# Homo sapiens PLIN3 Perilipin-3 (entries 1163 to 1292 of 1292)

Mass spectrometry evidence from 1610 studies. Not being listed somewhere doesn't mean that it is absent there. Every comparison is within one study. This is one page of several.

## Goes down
  imatinib-resistant ImR vs parental K562, both drug-free — human K562 chronic myeloid leukemia cells and their imatinib-resistant derivative ImR — 1.6× (n=4)
  hepatocellular carcinoma vs intrahepatic cholangiocarcinoma on normal liver — fresh-frozen tumour tissue from patients with liver or bile duct cancers — 1.9× (n=6)
  fibrotic uninvolved airways vs non-fibrotic control airways — airway cells laser-microdissected from human lung tissue sections — 1.7× (n=6)
  fibrotic honeycomb airways vs non-fibrotic control airways — airway cells laser-microdissected from human lung tissue sections — 1.6× (n=6)
  large cell neuroendocrine carcinoma vs adenocarcinoma — early-stage non-small cell lung cancer tumours — 1.4× (n=10)
  M1 macrophages vs monocytes — monocyte-derived myeloid cells from healthy human blood donors vs monocytes from healthy human blood donors — 4× (n=3)
  extracellular ORF8 (48 h) vs mock — human monocyte-derived M1 macrophages (M-CSF differentiated, then LPS and IFN-γ for 2 days) — 1.8× (n=3)
  ALKAL2 with lorlatinib vs ALKAL2 alone, 24 h — human NB1 neuroblastoma cells — 1.4× (n=2)
  500 nM brequinar (7 days) vs DMSO — human PaTu-8902 pancreatic cancer cells — 1.4× (n=3)
  long-term zinc treatment vs untreated — human PC-3 prostate cancer cells — 1.6× (n=3)
  day 18 vs day 0 of neuronal induction, 3D culture — human ReNcell neural stem cells differentiated into neurons — 1.5× (n=2)
  rosiglitazone vs DMSO (4 days) — in vitro differentiated human SGBS adipocytes — 1.6× (n=4)
  10 µM TBBPS vs DMSO (4 days) — in vitro differentiated human SGBS adipocytes — 1.7× (n=4)
  leiomyosarcoma vs undifferentiated pleomorphic sarcoma — formalin-fixed paraffin-embedded soft tissue sarcoma tumours from patients — 1.6× (n=10)
  periprosthetic joint infection vs non-infectious arthroplasty failure — sonicate fluid from arthroplasty components removed at revision surgery from people — 2.2× (n=24)
  Semliki Forest virus infection vs mock — human THP-1 cells — 1.7× (n=4)
  TNF plus cycloheximide (24 h) vs before treatment — culture supernatant of human THP-1 cells — 1.7× (n=4)
  DON vs untreated — human U1 promonocytic cells latently infected with HIV-1 — 1.3× (n=3)
  DON plus prostratin vs untreated — human U1 promonocytic cells latently infected with HIV-1 — 1.3× (n=3)
  DON vs untreated — human U937 promonocytic cells — 1.5× (n=3)
  DON plus prostratin vs untreated — human U937 promonocytic cells — 1.7× (n=3)
  etoposide-resistant WERI-ETOR vs parental WERI-RB1 — human WERI-RB1 retinoblastoma cells — 1.8× (n=5)

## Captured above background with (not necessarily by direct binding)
  PLIN1-APEX2 labeling vs negative control without H2O2, both with forskolin — neutravidin pull-downs of biotinylated proteins from human adipocytes differentiated in culture from adipose-derived progenitor cells — quantified only in PLIN1 Fsk (n=3)
  biotin-labelled surface pull-down vs no-biotin control — surface-biotinylated proteins from immortalized human astrocyte cell line — quantified only in Astro biotin (n=3)
  RBM42-APEX2 pull-down vs parental control without APEX2, untreated — streptavidin pull-downs of biotinylated nuclear proteins from human HCT116 cells — quantified only in RBM42-APEX2 untreated (n=3)
  RBM42-APEX2 pull-down vs parental control without APEX2, both etoposide-treated — streptavidin pull-downs of biotinylated nuclear proteins from human HCT116 cells — quantified only in RBM42-APEX2 etoposide (n=3)
  BirA*-FLAG-HDLBP induced (doxycycline) vs uninduced, both with biotin — streptavidin pull-downs of biotinylated proteins from human HEK293 Flp-In T-REx cells carrying BirA*-FLAG-HDLBP — quantified only in HDLBP BioID (n=2)
  10 µM P2:9 probe vs DMSO without probe — streptavidin pull-downs of probe-labeled proteins from HEK293 cell lysate — 3.5× (n=4, technical repeats)
  10 µM P4:30 probe vs DMSO without probe — streptavidin pull-downs of probe-labeled proteins from HEK293 cell lysate — 4.9× (n=4, technical repeats)
  N3pSof probe (100 µM) vs DMSO — probe-labelled protein enrichments from human HEK293T cells — 2× (n=4)
  N3pSof probe (200 µM) vs DMSO — probe-labelled protein enrichments from human HEK293T cells — 2.5× (n=4)
  Kv1.3-TurboID fusion pull-down vs non-TurboID control pull-down — streptavidin pull-downs of biotinylated proteins from human Jurkat T cells — quantified only in Kv1.3-TurboID (n=3)
  UltraID-MALT1 wild type vs UltraID-P2A-MALT1 control — streptavidin pull-downs of biotin-labelled proteins from MALT1-knockout Jurkat cells reconstituted with UltraID constructs — quantified only in UltraID-MALT1 wt (n=3)
  pac-17-HDHA probe with UV vs without UV — primary human M2 macrophages differentiated from monocytes with M-CSF, probe pull-downs — 4.8× (n=3)
  Flag-UBL3 pull-down vs Flag empty vector — anti-FLAG pull-downs from human MDA-MB-231 cells — 53× (n=3)
  Flag-UBL3 pull-down vs Flag-UBL3 C113/114A mutant pull-down — anti-FLAG pull-downs from human MDA-MB-231 cells — 58× (n=3)
  BirA-KINDLIN3 vs wild type, both with biotin — streptavidin pull-downs from human NB4 promyelocytic leukemia cells differentiated with ATRA for 7 days — quantified only in BirA-KINDLIN3 + biotin (n=3)
  biotin-labelled surface pull-down vs no-biotin control — surface-biotinylated proteins from human NCH82 glioblastoma cells — quantified only in NCH82 biotin (n=3)
  biotin-labelled surface pull-down vs no-biotin control — surface-biotinylated proteins from human U-87 MG glioblastoma cells — quantified only in U87 biotin (n=3)
  surface-biotinylated capture vs control capture, normoxia — streptavidin pull-downs from human U87MG glioma cells — 4.7× (n=3)
  surface-biotinylated capture vs control capture, hypoxia — streptavidin pull-downs from human U87MG glioma cells — 5.4× (n=3)
  FRS2-APEX2 pull-down vs FRS2-mNeonGreen no-APEX control, in serum-free medium — streptavidin pull-downs of biotin-phenol-labeled proteins from human UW228 medulloblastoma cells expressing FRS2 fusions — 2.2× (n=3)

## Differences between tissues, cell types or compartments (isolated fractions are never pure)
  embryonal carcinoma cells vs foreskin fibroblasts — Homo sapiens — 2.8× lower (n=3)
  late vs early endosomes, infected without amphotericin B — Homo sapiens A549 cells — 1.5× higher (n=3)
  primary adipocytes vs stromal vascular fraction — Homo sapiens — 1.8× higher (n=7)
  anion exchange late peak vs protein extract — guanidine-HCl extracts of thoracic aortic aneurysm tissue from patients — 11× lower (n=3)
  heparin cation exchange peak vs protein extract — guanidine-HCl extracts of thoracic aortic aneurysm tissue from patients — 41× lower (n=4)
  nucleus vs cytosol, resting cells — Homo sapiens CD4+ T cells — 5.7× lower (n=3)
  membrane/organelle fraction vs cytosol, resting cells — Homo sapiens CD4+ T cells — 2.6× lower (n=3)
  CD8+ T cells vs B cells — Homo sapiens — 3.7× lower (n=4)
  isolated cerebral vessels vs bulk cortical tissue — cortical brain tissue of healthy adult humans — 5.9× lower (n=4)
  cortical plate vs ventricular zone — microdissected layers of human developing neocortex — 4.4× lower (n=4, technical repeats)
  nucleus vs cytoplasm in mock-infected cells — Homo sapiens cultured cells — 31× lower (n=4)
  cultured fibroblasts vs cultured keratinocytes — Homo sapiens — 3.2× higher (n=5)
  embryonic stem cells vs foreskin fibroblasts — Homo sapiens — 4.5× lower (n=3)
  fibroblastic focus vs adjacent alveoli — Homo sapiens — 1.8× higher (n=6)
  fibroblastic foci vs IPF alveoli — laser-capture microdissected formalin-fixed lung tissue from humans — 2.1× higher (n=12)
  fibroblasts vs iPSCs — Homo sapiens — 5.5× higher (n=3)
  foreskin fibroblasts vs H9 embryonic stem cells — Homo sapiens — 2.8× higher (n=3)
  foreskin fibroblasts vs HS980 embryonic stem cells — Homo sapiens — 2.8× higher (n=3)
  nuclear vs cytoplasmic fraction, mock-infected — Homo sapiens foreskin fibroblasts — 18× lower (n=3)
  HCT116 vs HCT15 cells, both with BSA vehicle — Homo sapiens — 1.9× higher (n=6)
  nuclear fraction vs cytoplasmic fraction — Homo sapiens HEK293F cells — 11× lower (n=4)
  microsomes vs cell lysate — human HEK293T cells expressing cleavable epitope-tagged REEP5 — 1.3× lower (n=3)
  hepatic stellate cells vs hepatocytes — Homo sapiens — 13× higher (n=3)
  HLE cells vs PH5CH hepatocytes — Homo sapiens — 2.2× higher (n=3)
  Huh-7 Lunet hepatoma cells vs HEK293 cells — Homo sapiens — 2.1× higher (n=4)
  HUVECs vs iPSCs — Homo sapiens — 3.1× higher (n=3)
  liver sinusoidal endothelial cells vs hepatocytes — Homo sapiens — 5.7× higher (n=3)
  MCF-7 vs HEK293 cells — Homo sapiens — 2× higher (n=3)
  MoVes vs small EVs — extracellular vesicles from human MDA-MB-231 breast cancer cells — 1.9× higher (n=3)
  monocytes vs CD8+ T cells — Homo sapiens — 9.9× higher (n=4)
  nucleus vs whole cell input — human neural stem cells — 2.8× lower (n=4)
  nucleus vs cytosol — human neural stem cells — 3.7× lower (n=4)
  hSYN1::dTomato+ neurons vs SOX2::EGFP+ progenitors at day 40 — Homo sapiens — 1.6× lower (n=3)
  hSYN1::dTomato+ neurons vs SOX2::EGFP+ progenitors at day 60 — Homo sapiens — 1.5× lower (n=3)
  islets vs exocrine tissue, non-pregnant — Homo sapiens — 2.1× lower (n=6)
  stroma vs tumor epithelium — Homo sapiens — 2.1× higher (n=15)
  PC3 vs 22RV1 cells, both vehicle controls in full medium — Homo sapiens — 2.2× higher (n=2)
  RKO cells vs iPSCs — Homo sapiens — 1.5× higher (n=3)
  SCC-25 cells vs HSC-6 cells — Homo sapiens — 1.6× lower (n=3)
  subacromial bursa vs supraspinatus tendon — Homo sapiens — 1.7× lower (n=7)
  fibroblast-like synoviocytes vs mesenchymal stromal cells — Homo sapiens — 1.8× higher (n=5)
  extruded nanovesicles vs whole cell lysate — Homo sapiens trophectoderm stem cells — 4.4× lower (n=5)
  extracellular vesicles vs whole cell lysate — Homo sapiens trophectoderm stem cells — 1.9× lower (n=6)
  white matter vs cortex in control brain — laser-microdissected formalin-fixed post-mortem human brain tissue — 63× higher (n=3)

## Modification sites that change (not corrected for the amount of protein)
  K116 GlyGly(K) remnant of ubiquitin and ISG15 conjugation (O60664): ISG15 knockdown vs control — lipid droplets isolated from oleic acid-treated, Mycobacterium tuberculosis-infected human THP-1 macrophages — quantified only in ISG15 knockdown (n=3)
  K122 GlyGly(K) remnant of ubiquitin and ISG15 conjugation (O60664): ISG15 knockdown vs control — lipid droplets isolated from oleic acid-treated, Mycobacterium tuberculosis-infected human THP-1 macrophages — 3.3× higher (n=3)
  K164 GlyGly(K) remnant of ubiquitin and ISG15 conjugation (O60664): ISG15 knockdown vs control — lipid droplets isolated from oleic acid-treated, Mycobacterium tuberculosis-infected human THP-1 macrophages — 2.2× higher (n=3)
  K289 GlyGly(K) remnant of ubiquitin and ISG15 conjugation (O60664): ISG15 knockdown vs control — lipid droplets isolated from oleic acid-treated, Mycobacterium tuberculosis-infected human THP-1 macrophages — 1.8× higher (n=3)
  K65 acetylation (O60664): KANSL2 knockout vs wild type — human JJN3 multiple myeloma cells — 1.6× lower (n=4)
  K65 GlyGly(K) remnant of ubiquitin and ISG15 conjugation (O60664): ISG15 knockdown vs control — lipid droplets isolated from oleic acid-treated, Mycobacterium tuberculosis-infected human THP-1 macrophages — 2.7× higher (n=3)
  S130 phosphorylation (O60664): RICTOR shRNA vs scrambled shRNA, both not irradiated — human ACHN kidney cancer cells with RICTOR shRNA vs human ACHN kidney cancer cells with scrambled shRNA — 2× lower (n=4)
  S130 phosphorylation (O60664): 30 min anti-IgM stimulation vs unstimulated, both with DMSO solvent — human BL-2 Burkitt lymphoma cells — 1.8× higher (n=2)
  S130 phosphorylation (O60664): 10% serum (10 min) vs untreated — human BT-474 cells — 2.2× higher (n=4)
  S130 phosphorylation (O60664): 10% serum (10 min) vs untreated — human cardiac myocytes (HCM) in culture — 6× higher (n=4)
  S130 phosphorylation (O60664): Prostetin (250 nM, 1 h) vs DMSO, both stimulated with bFGF — human D425 medulloblastoma cells — 1.4× lower (n=3)
  S130 phosphorylation (O60664): 10% serum (10 min) vs untreated — human DLD-1 cells — 3.7× higher (n=4)
  S130 phosphorylation (O60664): 10% serum (10 min) vs untreated — human HaCaT cells — 7.3× higher (n=4)
  S130 phosphorylation (O60664): Salmonella infection (30 min) vs uninfected — human HCT116 cells — 2× higher (n=3)
  S130 phosphorylation (O60664): monkeypox virus infection (12 h) vs mock — human foreskin fibroblast HFF-1 cells — 1.9× higher (n=5)
  S130 phosphorylation (O60664): 10% serum (10 min) vs untreated — human ML-1 cells — 14× higher (n=4)
  S130 phosphorylation (O60664): vvDD-IL2 vaccinia virus infection vs mock — human PANC-1 pancreatic carcinoma cells — 1.6× higher (n=4)
  S130 phosphorylation (O60664): 2 µM rosiglitazone vs solvent control — differentiated human SGBS adipocytes at day 12 — 2.4× higher (n=4)
  S130 phosphorylation (O60664): SCF (8 min) vs untreated — human skin-derived mast cells cultured from skin — 11× higher (n=3)
  S130 phosphorylation (O60664): SCF (30 min) vs untreated — human skin-derived mast cells cultured from skin — 6.6× higher (n=3)
  S130 phosphorylation (O60664): SCF (8 min) vs untreated — human skin-derived mast cells cultured from foreskin tissue — 11× higher (n=3)
  S130 phosphorylation (O60664): SCF (30 min) vs untreated — human skin-derived mast cells cultured from foreskin tissue — 6.6× higher (n=3)
  S130 phosphorylation (O60664): 1 µM ALGERNON (72 h) vs untreated — human U251 glioblastoma cells — 3.6× higher (n=4)
  S138 phosphorylation (O60664): 10% serum (10 min) vs untreated — human cardiac myocytes (HCM) in culture — 3.1× higher (n=4)
  S138 phosphorylation (O60664): 10% serum (10 min) vs untreated — human DLD-1 cells — 4.2× higher (n=4)
  S148 phosphorylation (O60664): CRP-XL (10 µg/ml, 5 min) vs resting — washed blood platelets from healthy adult volunteers — 2.8× higher (n=5)
  S148 phosphorylation (O60664): 10% serum (10 min) vs untreated — human BT-474 cells — 4× lower (n=4)
  S148 phosphorylation (O60664): okadaic acid vs untreated — human retinal pigment epithelial cells — 2.3× higher (n=3)
  S148 phosphorylation (O60664): DYRK1B-SFB overexpression (doxycycline, 36 h) vs DYRK1B control line — human RPE1 epithelial cells — 1.4× lower (n=2)
  S167 phosphorylation (O60664): 10% serum (10 min) vs untreated — human cardiac myocytes (HCM) in culture — 1.5× higher (n=4)
  S167 phosphorylation (O60664): 10% serum (10 min) vs untreated — human ML-1 cells — 8.5× higher (n=4)
  S196 phosphorylation (O60664): 10% serum (10 min) vs untreated — human cardiac myocytes (HCM) in culture — 2.7× higher (n=4)
  S2 phosphorylation (O60664): additional 10% serum (10 min) vs untreated — human SU-DHL-4 cells — 5.3× higher (n=4)
  S217 phosphorylation (O60664): USP7 inhibitor (2 h) vs untreated — human retinal pigment epithelial cells — 1.4× lower (n=3)
  S241 phosphorylation (O60664): PIM3 overexpression vs control — human liver cancer cells — 1.6× higher (n=3)
  S241 phosphorylation (O60664): DYRK1B-SFB overexpression (doxycycline, 36 h) vs DYRK1B control line — human RPE1 epithelial cells — 2.8× higher (n=2)
  S31 phosphorylation (O60664): 10% serum (10 min) vs untreated — human DLD-1 cells — 2.5× lower (n=4)
  S31 phosphorylation (O60664): 10% serum (10 min) vs untreated — human ML-1 cells — 2.8× higher (n=4)
  S31 phosphorylation (O60664): 2 µM rosiglitazone vs solvent control — differentiated human SGBS adipocytes at day 12 — 1.9× higher (n=4)
  S93 phosphorylation (O60664): 10% serum (10 min) vs untreated — human cardiac myocytes (HCM) in culture — 4.6× higher (n=4)
  Y95 phosphotyrosine (O60664): pirtobrutinib vs DMSO in wild-type BTK cells — human TMD8 lymphoma cells expressing BTK — 1.3× lower (n=2)
  Y95 phosphotyrosine (O60664): pirtobrutinib vs DMSO in BTK L528W cells — human TMD8 lymphoma cells expressing BTK — 1.3× lower (n=3)
  Y95 tyrosine phosphorylation (O60664): 3-IB-PP1 (120 min) vs DMSO — human TMD8 B-cell lymphoma cells expressing analog-sensitive CSK-T266G — 2× lower (n=2)
  Y95 phosphotyrosine (O60664): ETC-159 (56 h) vs vehicle — orthotopic xenograft tumours of human HPAF-II pancreatic cancer cells in NSG mice — 2.1× higher (n=5)